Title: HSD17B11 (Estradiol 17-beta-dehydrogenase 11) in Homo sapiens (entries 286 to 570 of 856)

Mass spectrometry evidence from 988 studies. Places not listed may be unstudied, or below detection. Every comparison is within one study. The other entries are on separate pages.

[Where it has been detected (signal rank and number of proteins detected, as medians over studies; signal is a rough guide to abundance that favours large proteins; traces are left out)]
VCaP cells | #2000 of 6300 (2 studies, 1400 to 2700)
CD4+CCR6+ T cells | #1800 of 5000 (1 study)
cancer cell lines | #2200 of 6900 (2 studies, 1800 to 2600)
telencephalic organoids | #2000 of 5900 (1 study)
monocyte-derived dendritic cells | #1200 of 2100 (1 study)
A549-ACE2 cells (Homo sapiens with Severe acute respiratory syndrome-related coronavirus) | #2000 of 5700 (1 study)
A2780 cells | #2200 of 7300 (3 studies, 980 to 3300)
NT2 cells | #2100 of 6100 (2 studies, 1400 to 2700)
RKO cells | #2100 of 5900 (7 studies, 1400 to 4300)
myotubes | #1600 of 3700 (2 studies)
SNU-387 cells | #2100 of 6300 (2 studies, 1500 to 2700)
CD4+ CAR-T cells | #1900 of 5100 (1 study)
meibomian gland carcinoma cells | #1600 of 3800 (1 study)
pericytes (Homo sapiens with Human immunodeficiency virus 1 with Severe acute respiratory syndrome coronavirus 2) | #2200 of 6500 (1 study)
QH cells | #1600 of 3500 (1 study)
KYSE-270 cells | #2400 of 8300 (1 study)
SU-DIPGXIII cells | #1400 of 2600 (1 study)
THP-1 cells (Homo sapiens with Mycobacterium marinum) | #1500 of 3100 (1 study)
tonsil | #1900 of 5000 (1 study)
TEX cells | #2200 of 6800 (1 study)
UPMD2 cells | #1500 of 3200 (1 study)
3D bone model | #1600 of 3300 (1 study)
Ewing sarcoma xenograft tumors (Homo sapiens with Mus musculus) | #2100 of 5600 (1 study)
synovial fibroblasts | #2100 of 6000 (1 study)
SF188 cells | #1400 of 2800 (1 study)
skull | #2000 of 5100 (1 study)
triple-negative breast cancer cells | #1300 of 2300 (1 study)
LGG275 astrocytoma cells | #2000 of 5300 (1 study)
UMRC-2 cells | #1400 of 2400 (1 study)
MFM223 and MDA-MB-231 cells | #2300 of 6900 (1 study)
pancreatic β-like cell spheroids | #1400 of 2400 (1 study)
choroid plexus organoids | #2200 of 6300 (1 study)
small airway | #1400 of 2600 (1 study)
UPMM3 cells | #1600 of 3200 (1 study)
iPSC-derived cardioids | #1900 of 4600 (1 study)
MRC-5 cells (Homo sapiens with Simian adenovirus Y25 with Severe acute respiratory syndrome coronavirus 2) | #2200 of 5900 (1 study)
pancreatic islets | #1900 of 4700 (3 studies, 1400 to 2100)
OVCAR-3 cells | #2600 of 8700 (2 studies, 2000 to 3300)
thyroid | #1300 of 2200 (1 study)
intestine | #1400 of 2400 (2 studies, 1000 to 1700)
ovary | #1700 of 3600 (2 studies, 1500 to 1900)
HEL cells | #2100 of 5500 (1 study)
U-87 MG cells | #2500 of 7900 (2 studies, 2400 to 2700)
fibroblasts | #2300 of 6800 (5 studies, 1500 to 3200)
MM.1S cells | #2200 of 5900 (5 studies, 760 to 3400)
lung microvascular endothelial cells | #1900 of 4600 (1 study)
monocyte-derived mature dendritic cells | #1800 of 3900 (1 study)
U937 cells | #2200 of 6100 (4 studies, 1900 to 2800)
SK-MEL-28 cells | #2400 of 7000 (2 studies, 2000 to 2800)
H460 cells | #2000 of 4800 (2 studies, 1900 to 2000)
CD4+ T cells | #2500 of 7700 (1 study)
pancreatic tumor stroma | #1300 of 1900 (1 study)
transplanted colon organoids | #2000 of 4700 (1 study)
KM12SM cells | #2400 of 6700 (1 study)
pericytes (Homo sapiens with Severe acute respiratory syndrome coronavirus 2) | #2300 of 6500 (1 study)
KM12L4a cells | #2200 of 5600 (1 study)
H1299 cells | #2500 of 7300 (3 studies, 1700 to 2500)
HFE145 cells | #1400 of 2400 (1 study)
DLD-1 cells | #2200 of 5600 (6 studies, 1400 to 2600)
A549-ACE2 cells (Homo sapiens with Severe acute respiratory syndrome coronavirus 2) | #2200 of 5700 (3 studies, 1900 to 2900)
HFF-1 cells (Homo sapiens with Human betaherpesvirus 5) | #2100 of 5100 (1 study)
melanoma | #2500 of 7400 (2 studies, 2000 to 3000)
blood outgrowth endothelial cells | #2700 of 8300 (1 study)
KG-1 cells | #2300 of 6000 (1 study)
placenta barrier model | #2500 of 7000 (1 study)
subcutaneous adipose tissue | #2000 of 4800 (2 studies, 840 to 3200)
carotid artery | #1400 of 2200 (1 study)
kidney organoids | #1900 of 4200 (1 study)
patient-derived glioblastoma cells | #1900 of 4100 (1 study)
gingival fibroblasts (Homo sapiens with Human alphaherpesvirus 1) | #2100 of 5200 (1 study)
WI-38 cells | #1500 of 2500 (1 study)
skin fibroblasts | #1900 of 4100 (9 studies, middle half 1800 to 2500)
A375R cells | #2300 of 5600 (1 study)
H1944 cells | #1600 of 2700 (1 study)
exocrine pancreas parenchyma | #1500 of 2500 (1 study)
NCI-H929 cells | #2800 of 8500 (1 study)
skin | #2000 of 4200 (6 studies, 1700 to 2200)
SK-MEL-239 cells | #2100 of 4700 (1 study)
CHLA-266 cells | #1600 of 2700 (1 study)
iPSC-derived cardiac cells | #2500 of 6800 (1 study)
osteoblasts | #2600 of 7100 (1 study)
mature monocyte-derived dendritic cells | #1900 of 3800 (1 study)
fibroblasts (Homo sapiens with Murine respirovirus) | #2600 of 7300 (1 study)
CD8+ CAR-T cells | #2400 of 6400 (1 study)
BT-20 cells | #2400 of 6000 (2 studies, 2300 to 2400)
A549-ACE2 cells | #2300 of 5700 (3 studies, 1900 to 2800)
anterior lens capsule | #2300 of 5500 (1 study)
MRC-5 cells | #2100 of 4700 (2 studies)
colon submucosa/wall | #1700 of 3000 (1 study)
breast | #2200 of 5000 (2 studies, 1300 to 3000)
myocardium | #2400 of 6000 (1 study)
retinal pigment epithelium | #2600 of 7100 (1 study)
liver sinusoidal endothelial cells | #2500 of 6800 (1 study)
diffuse intrinsic pontine glioma cells | #1800 of 3300 (1 study)
KCNR cells | #2900 of 8700 (1 study)
HFFF-TERT fibroblasts (Homo sapiens with Human betaherpesvirus 5) | #2600 of 7000 (2 studies, 1400 to 3800)
RPMI-8226 cells | #2400 of 6200 (2 studies, 1600 to 3300)
urothelial tumoroids | #1900 of 3800 (1 study)
RS4;11 cells | #2400 of 5800 (1 study)
bone marrow mesenchymal stromal cells | #2200 of 4800 (2 studies, 1900 to 2400)
temporal artery | #2000 of 4200 (1 study)
KM12C cells | #2600 of 6800 (1 study)
platelets | #1900 of 3500 (5 studies, 930 to 2100)
Caki-2 cells | #1800 of 3300 (1 study)
NLF cells | #1900 of 3600 (1 study)
Huh1 cells | #2400 of 5900 (2 studies, 2400 to 2500)
CD8+ T cell clones | #1700 of 2800 (1 study)
SiHa cells (Homo sapiens with Human papillomavirus type 16) | #2000 of 3900 (1 study)
Ishikawa cells | #2300 of 5400 (2 studies, 2300 to 2400)
medulloblastoma | #2800 of 7700 (2 studies, 1500 to 4100)
induced hepatocytes | #2500 of 5900 (1 study)
endothelial colony forming cells | #2900 of 8300 (1 study)
OVSAHO cells | #2300 of 5000 (1 study)
HT-1080 cells | #2900 of 8200 (3 studies, 2400 to 4500)
ES-2 cells | #2200 of 4800 (1 study)
testis | #2500 of 5700 (1 study)
Tig120 fibroblasts | #1900 of 3500 (1 study)
circulating osteoprogenitor cells | #1700 of 2900 (1 study)
VL-17A cells | #2600 of 6100 (1 study)
CFPAC-1 cells | #1600 of 2300 (1 study)
HFFF-TERT fibroblasts (Homo sapiens with human cytomegalovirus) | #2500 of 5800 (1 study)
KBM-7 cells | #2800 of 7500 (1 study)
right atrial appendage | #2100 of 3900 (1 study)
differentiated neural progenitor cells | #2500 of 5900 (1 study)
mitral valve | #1800 of 3000 (1 study)
PC-3 cells | #2800 of 7200 (6 studies, 1000 to 4900)
tumor pericytes | #2500 of 5600 (1 study)
T cells | #2100 of 4000 (1 study)
HPNE cells | #2300 of 4900 (1 study)
cytotrophoblast progenitor cells | #1800 of 2900 (1 study)
brown adipocytes | #1800 of 3100 (1 study)
lentoid bodies | #3100 of 8700 (1 study)
prefrontal cortex | #3100 of 8500 (1 study)
NT2-D1 cells | #2300 of 4800 (1 study)
glioblastoma stem cells | #1700 of 2500 (1 study)
SUM159PT cells | #2500 of 5600 (4 studies, 1600 to 3700)
iPSC-derived neural cells | #3100 of 8300 (1 study)
urothelial tumor cells | #2100 of 3700 (1 study)
A375 cells | #2600 of 5900 (12 studies, middle half 2100 to 2900)
iPSC-derived retinal pigment epithelium | #2900 of 7600 (1 study)
dermal microvascular endothelial cells | #2800 of 6700 (2 studies, 970 to 4500)
aortic valve | #2100 of 3800 (1 study)
RT-112 cells | #1700 of 2600 (1 study)
naive T cells | #2500 of 5400 (1 study)
foreskin fibroblasts | #2200 of 3900 (2 studies, 1700 to 2600)
SCC13 cells | #2300 of 4400 (1 study)
NBL-S cells | #2200 of 3900 (1 study)
N/TERT-1 keratinocytes | #2900 of 6900 (1 study)
HEK293 cells | #2900 of 7000 (28 studies, middle half 2300 to 3400)
EGI-1 cells | #2700 of 5800 (1 study)
SK-N-SH cells | #2000 of 3300 (1 study)
HUVEC | #3100 of 7500 (4 studies, 1800 to 3400)
HFFF-TERT fibroblasts | #2900 of 6900 (2 studies, 2500 to 3300)
breast tumor | #2500 of 4800 (2 studies, 1900 to 3000)
umbilical vein endothelial cells | #2700 of 5900 (3 studies, 1600 to 4100)
prostate cancer cells | #3200 of 8400 (2 studies, 1800 to 4700)
liver endothelial cells | #3300 of 8400 (1 study)
HMEC-1 cells | #2100 of 3300 (1 study)
Jurkat cells | #3100 of 7500 (9 studies, middle half 2200 to 3700)
KGN cells | #2300 of 4100 (3 studies, 1700 to 2700)
LN-229 cells | #1900 of 2900 (1 study)
DKFZ-BT66 cells | #2700 of 5700 (1 study)
SW48 cells | #2100 of 3400 (1 study)
giant cell tumor of bone cells | #3100 of 7000 (1 study)
HFFF-TERT fibroblasts (Homo sapiens with Vaccinia virus) | #3000 of 6900 (2 studies, 2700 to 3300)
brain | #2600 of 5100 (3 studies, 2500 to 3300)
iPSC-derived astrocytes (Homo sapiens with JC polyomavirus) | #3200 of 7600 (1 study)
cerebral organoids | #2900 of 6100 (4 studies, 2000 to 3100)
occipital artery | #2400 of 4200 (1 study)
high-grade glioma | #2500 of 4600 (1 study)
BT40 cells | #2500 of 4600 (1 study)
placental villi | #2100 of 3200 (1 study)
OE33 cells | #2500 of 4600 (2 studies, 1300 to 3600)
glioma stem cells | #3400 of 8500 (2 studies, 3200 to 3700)
osteosarcoma cells | #3100 of 7100 (1 study)
JeKo-1 cells | #2800 of 5500 (1 study)
T24 cells | #3300 of 7700 (2 studies, 3000 to 3500)
endometrium | #2400 of 4000 (1 study)
SK-N-SH cells (Homo sapiens with Japanese encephalitis virus) | #2100 of 3200 (1 study)
aortic endothelial cells | #2900 of 6100 (2 studies, 2100 to 3700)
HFFF2 cells | #3100 of 6700 (1 study)
memory T cells | #2800 of 5500 (1 study)
HCCLM3 cells | #2900 of 5800 (1 study)
olfactory bulb | #2200 of 3300 (1 study)
HFF-1 cells | #2800 of 5400 (3 studies, 2200 to 2800)
DKFZ-BT40 cells | #2900 of 5600 (1 study)
MAST109 cells | #3600 of 8700 (1 study)
nasal epithelium ALI culture | #2500 of 4300 (1 study)
SK-HEP-1 cells | #2300 of 3600 (1 study)
SK-N-SH cells (Homo sapiens with West Nile virus) | #2200 of 3200 (1 study)
astrocytes | #2900 of 5600 (1 study)
nasal epithelium ALI culture (Homo sapiens with Severe acute respiratory syndrome coronavirus 2) | #2500 of 4300 (1 study)
luminal progenitor cells | #2900 of 5800 (1 study)
MOLT-4 cells | #3000 of 6100 (1 study)
glioblastoma primary cells | #2200 of 3200 (1 study)
CHME3 cells | #2400 of 3800 (1 study)
placental villi (Homo sapiens with Zika virus) | #2200 of 3200 (1 study)
imBMEP-A cells | #2300 of 3500 (1 study)
cardiac organoids | #3200 of 6600 (1 study)
cortical organoids | #2700 of 4800 (1 study)
cardiac endothelial cells | #3600 of 8400 (1 study)
HMy2.C1R cells | #3400 of 7700 (1 study)
NALM-6 cells | #3500 of 8100 (1 study)
SK-OV-3 cells | #2700 of 4800 (1 study)
HEK293T cells | #3100 of 6300 (28 studies, middle half 2400 to 3700)
colorectal adenoma | #3100 of 6300 (2 studies, 3000 to 3300)
KURAMOCHI cells | #2800 of 5100 (1 study)
Mast97 cells | #3700 of 8700 (1 study)
SNU-423 cells | #3200 of 6600 (1 study)
LX-2 cells | #3400 of 7300 (2 studies, 2700 to 4200)
rectal cancer | #2600 of 4000 (1 study)
dental pulp stem cells | #2700 of 4400 (1 study)
cardiac fibroblasts | #2600 of 3900 (1 study)
head and neck squamous cell carcinoma tumor | #3900 of 9200 (1 study)
dermal lymphatic endothelial cells | #2800 of 4600 (1 study)
Panc-1 cells | #3500 of 7200 (4 studies, 2100 to 4800)
Huh7 xenograft tumor (Homo sapiens with Mus musculus) | #2700 of 4400 (1 study)
stem cell-derived islets | #2800 of 4700 (1 study)
colon cancer cells | #3200 of 6100 (1 study)
coronary artery endothelial cells | #2900 of 4800 (1 study)
brainstem | #2600 of 4000 (1 study)
HEK293T cells (Homo sapiens with Severe acute respiratory syndrome coronavirus 2) | #3000 of 5200 (1 study)
embryonic stem cells | #3800 of 8100 (4 studies, 3100 to 4800)
glioblastoma | #3800 of 8300 (2 studies, 3100 to 4500)
prostate cancer organoids | #3500 of 7100 (1 study)
MCF-7 cells | #3700 of 7800 (6 studies, 1500 to 5400)
cerebellum | #2600 of 3800 (3 studies, 2300 to 2600)
iPSC-derived myoblasts | #3200 of 5700 (1 study)
brain endothelial cells | #3900 of 8500 (1 study)
NIH:OVCAR-3 cells | #3000 of 4900 (1 study)
astrocytes (Homo sapiens with Human immunodeficiency virus 1 with Severe acute respiratory syndrome coronavirus 2) | #3200 of 5600 (1 study)
heart | #2800 of 4400 (1 study)
mesenchymal stem cells | #3000 of 5100 (4 studies, 1000 to 4800)
bone marrow mesenchymal stem cells | #3600 of 7100 (1 study)
heart left ventricle | #3500 of 6800 (2 studies, 3500 to 3600)
brain microvascular endothelial cells | #3200 of 5300 (3 studies, 2600 to 3500)
iPSC-derived cardiomyocytes | #4100 of 8800 (2 studies, 2800 to 5400)
HFF cells infected with parasites (Toxoplasma gondii with Homo sapiens) | #2800 of 4000 (1 study)
T-REx-293 cells | #3700 of 7100 (2 studies, 3600 to 3700)
LNCaP cells | #3500 of 6600 (3 studies, 2400 to 4400)
MCF10A cells | #3700 of 7300 (4 studies, 2200 to 4900)
interventricular septum | #3200 of 5400 (1 study)
astrocytes (Homo sapiens with Severe acute respiratory syndrome coronavirus 2) | #3300 of 5600 (1 study)
GAMG cells | #3700 of 7000 (2 studies, 3000 to 4300)
cerebral cortex | #3300 of 5600 (3 studies, 2900 to 3500)
kidney endothelial cells | #4100 of 8500 (1 study)
induced neurons | #3900 of 7600 (3 studies, 2300 to 4800)
left ventricle | #3500 of 6200 (3 studies, 3000 to 4000)
OECM-1 cells | #3700 of 6700 (1 study)
hTERT RPE-1 cells | #4000 of 7800 (2 studies, 3300 to 4700)
ovarian carcinoma | #3000 of 4400 (1 study)
pluripotent stem cells | #3400 of 5600 (1 study)
EBC-1 cells | #3800 of 7100 (1 study)
endothelial cells | #3000 of 4300 (1 study)
left atrium | #3300 of 5300 (1 study)
right atrium | #3300 of 5200 (2 studies)
RPE1 cells | #3300 of 5100 (2 studies, 3200 to 3300)
temporal cortex | #3400 of 5300 (1 study)
lung endothelial cells | #4200 of 8500 (1 study)
medulloblastoma tumor | #4200 of 8300 (1 study)
fibroblasts (Homo sapiens with human cytomegalovirus) | #3800 of 6600 (1 study)
HFFF2 cells (Homo sapiens with Human betaherpesvirus 5) | #3900 of 6800 (1 study)
double-positive cells | #3600 of 5800 (1 study)
1BR3-hTERT cells | #4100 of 7400 (1 study)
AMO-1 cells | #3400 of 5300 (1 study)
1321N1 cells | #4900 of 11000 (1 study)
A673 cells | #3800 of 6300 (1 study)
hippocampal graft (Homo sapiens with Mus musculus) | #4300 of 7600 (1 study)
hESC-derived organoids | #4100 of 7200 (1 study)
QBI-293 cells | #4100 of 7000 (1 study)
midbrain organoids | #3900 of 6300 (1 study)
HUVEC-CS cells | #3800 of 5900 (1 study)
skin tumor | #4000 of 6500 (1 study)
neurons | #3800 of 5800 (1 study)
iPSC-derived neurons | #4400 of 7500 (4 studies, 3900 to 5700)
PNT1A cells | #3700 of 5300 (1 study)
Ramos cells | #4200 of 6600 (1 study)
induced pluripotent stem cells | #4600 of 7900 (10 studies, middle half 3500 to 5400)
neural progenitor cells | #4500 of 7300 (3 studies, 3700 to 4600)
neural stem cells | #4900 of 8400 (2 studies, 4500 to 5300)
iPSC-derived midbrain progenitor cells | #4400 of 6700 (1 study)
BJ-5ta cells | #4300 of 6400 (1 study)
HEK293 Flp-In cells | #5000 of 8400 (1 study)
BT-549 cells | #4700 of 7500 (1 study)
DAOY cells | #4700 of 7000 (1 study)